# Small molecules in the culture supernatant of a Parabacteroides johnsonii isolate

Parabacteroides johnsonii is an anaerobic gut bacterium in the phylum Bacteroidetes. This reference isolate was grown without oxygen in tryptic soy broth. The cell-free supernatant was concentrated on a reversed-phase sorbent and analysed by LC-MS/MS, and compounds were named by matching fragment spectra to reference libraries.

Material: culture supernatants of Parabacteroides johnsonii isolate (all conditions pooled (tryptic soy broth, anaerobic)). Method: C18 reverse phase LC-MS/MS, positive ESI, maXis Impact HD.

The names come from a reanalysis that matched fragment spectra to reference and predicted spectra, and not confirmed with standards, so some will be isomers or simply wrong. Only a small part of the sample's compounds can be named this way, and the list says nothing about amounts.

C10:0 N-Acyl arginine
Phe-C6:0
Tyr-C8:0

The annotated compounds are N-acyl amino acids, with medium-chain fatty acyl groups on arginine, phenylalanine and tyrosine. Amides of this kind are made by a number of commensal bacteria. Uninoculated medium was not measured, and the identifications come from spectral matching alone.